**Sp9, Transcription factor Sp9 in Mus musculus [Q64HY3]**

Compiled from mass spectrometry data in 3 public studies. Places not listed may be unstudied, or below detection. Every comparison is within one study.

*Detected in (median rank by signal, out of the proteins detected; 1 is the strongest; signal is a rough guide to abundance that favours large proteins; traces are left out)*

* inhibitory forebrain neurons  #220 of 3800 (1 study)
* cortical neurons  #5600 of 8600 (1 study)

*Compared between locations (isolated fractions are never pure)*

* mouse neural stem cells | nucleus vs whole cell input | 1.8x higher (n=4)